Title: Drosophila melanogaster Programmed cell death protein 4 (Pdcd4)

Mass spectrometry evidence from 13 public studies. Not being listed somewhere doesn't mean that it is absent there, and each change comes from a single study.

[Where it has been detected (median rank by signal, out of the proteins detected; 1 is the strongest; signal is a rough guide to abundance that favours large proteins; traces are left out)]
S2R+ cells	#350 of 4200 (1 study)
S2 cells (Drosophila melanogaster with Cricket paralysis virus)	#230 of 1400 (1 study)
S2 cells	#280 of 1400 (1 study)
prepupa	#1500 of 6900 (1 study)
testis	#1400 of 5700 (1 study)
head	#1900 of 5300 (3 studies, 1900 to 2000)
flight muscle	#1500 of 2200 (1 study)
larva	#2300 of 5100 (2 studies, 1900 to 2700)

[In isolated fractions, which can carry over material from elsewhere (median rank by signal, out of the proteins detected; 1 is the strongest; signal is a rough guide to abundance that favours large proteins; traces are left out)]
L2-4 cells, final pellet	#410 of 3300 (1 study)
S2 cells, lipid droplets	#640 of 4100 (1 study)
L2-4 cells, membranes	#990 of 3900 (1 study)

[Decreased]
POLγ exonuclease-deficient mtDNA mutator vs tamas wild-type control — fat body of third instar Drosophila melanogaster larvae — 1.5x (n=4)

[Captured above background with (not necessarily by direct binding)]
GFP-Aub pull-down vs GFP alone — anti-GFP pull-downs from 0-2 h Drosophila melanogaster embryos expressing cytoplasmic GFP — 3x (n=4)
Hrp48-GFP pull-down vs GFP alone — anti-GFP pull-downs from ovaries of transgenic Drosophila melanogaster flies — quantified only in Hrp48 (n=3)
Vasa-GFP pull-down vs GFP alone — anti-GFP pull-downs from ovaries of transgenic Drosophila melanogaster flies — quantified only in Vasa (n=3)